Large ribosomal subunit protein bL28 (rpmB) in Bacillus subtilis

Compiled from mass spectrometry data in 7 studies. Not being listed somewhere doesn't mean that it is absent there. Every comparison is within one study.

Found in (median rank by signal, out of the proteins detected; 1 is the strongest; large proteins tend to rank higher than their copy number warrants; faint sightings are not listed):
cultured cells	#110 of 1700 (5 studies, 85 to 500)
pellicle biofilm	#640 of 2500 (1 study)
spores	#900 of 1800 (1 study)

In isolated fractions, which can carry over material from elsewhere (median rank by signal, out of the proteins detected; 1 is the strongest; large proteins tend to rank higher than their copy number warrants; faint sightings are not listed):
cultured cells, soluble fraction	#170 of 1700 (1 study)

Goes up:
3% ethanol (60 min) vs untreated [Bacillus subtilis PY79 wild-type cells]: quantified only in WT ethanol (n=3)
3% ethanol (60 min) vs untreated, in rsbRA/rsbS stop-codon strain [Bacillus subtilis PY79 cells with stop codons in rsbRA and rsbS and deletion of other stressosome components]: 2.6-fold (n=3)
rsbRA and rsbS stop codons with other stressosome component deletions vs wild type, untreated [Bacillus subtilis PY79 cells with stop codons in rsbRA and rsbS and deletion of other stressosome components vs Bacillus subtilis PY79 wild-type cells]: quantified only in Stop untreated (n=3)
ymcA deletion vs wild type, before heat shock [Bacillus subtilis cultures grown in LB medium at 37 °C]: 2.1-fold (n=3)
ymcA deletion vs wild type, 60 min after shift to 54 °C [Bacillus subtilis cultures grown in LB medium at 37 °C]: 2.7-fold (n=3)

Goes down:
transition phase vs late exponential phase, wild type [Bacillus subtilis 168 cells grown in LB]: 2.1-fold (n=4)
transition phase vs late exponential phase, ymcA deletion [Bacillus subtilis 168 cells grown in LB]: 1.7-fold (n=4)